Selected lipids in hearts of chow-fed wild-type male mice

Hearts were taken from seven-month-old wild-type male mice of mixed 129 and C57BL/6 background, fed a standard chow diet and killed in the fed state. Total lipids were extracted and measured by reversed-phase LC-MS in positive ion mode. The panel covers phospholipids, sphingolipids and acylcarnitines chosen by the study, not the whole cardiac lipidome.

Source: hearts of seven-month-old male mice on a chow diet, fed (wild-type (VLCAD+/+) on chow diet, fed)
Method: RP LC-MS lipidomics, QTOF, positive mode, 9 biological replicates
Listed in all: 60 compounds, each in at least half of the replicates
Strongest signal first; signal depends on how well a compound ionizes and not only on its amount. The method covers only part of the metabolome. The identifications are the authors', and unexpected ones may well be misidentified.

rank,compound
1,PC 18:0_18:2
2,PC 18:2_22:6
3,PC 16:0_22:5
4,PC 18:1_18:2
5,PC 18:0_18:1
6,LPC 22:6
7,PC 18:2_18:2
8,PC 18:1_22:6
9,PC 18:2_22:5
10,PE 18:0_18:2
11,PC 17:0_20:4
12,PE 18:1_20:4
13,PC 16:0_16:1
14,PC 16:0_24:6
15,PC 16:1_18:2
16,PE 16:0_20:4
17,PC 17:0_18:1
18,PC 16:1_22:6
19,CAR 16:1
20,CAR 14:0
21,PE 16:0_18:2
22,PC 18:2_20:0
23,PC 20:3_22:6
24,PE 18:1_18:2
25,CAR 18:3
26,PC 16:1_20:4
27,PC 15:0_18:2
28,PC 20:2_20:4
29,PC 14:0_18:2
30,CAR 18:1;O
31,PC 17:1_18:2
32,CAR 14:1
33,PE 18:2_20:4
34,PC O-18:1/22:4
35,PE 18:2_18:2
36,CL 76:12
37,LPE 22:4
38,Cer 18:1;O2/20:0
39,PC 18:3_18:2
40,PC 22:5_22:6
41,PC 16:2_18:2
42,PC O-18:1/18:1
43,PC O-18:2/20:4
44,CAR 14:2
45,CAR 18:2;O
46,SM 18:1;O2/16:0;O
47,PC 18:0_24:6
48,PE 16:0_20:3
49,PC 14:0_20:4
50,PE 17:0_22:5
51,SM 18:2;O2/16:0
52,PC O-18:0_22:4
53,LPC 16:1
54,SM 18:0;O2/16:0
55,PC 17:0_18:2
56,PC 16:1_16:0
57,PC 15:0_16:0
58,PE 18:0_20:3
59,GlcCer 18:1;O2/24:1
60,HexCer 18:1;O2/16:0

Phosphatidylcholines with linoleate, docosahexaenoate or docosapentaenoate chains give the strongest signals, and lysophosphatidylcholine 22:6 also ranks high. Positive-mode electrospray favours choline lipids, so phosphatidylethanolamines and cardiolipin rank lower than their true amounts. Because only a selected panel was measured, the ranking says nothing about the heart's full lipid composition.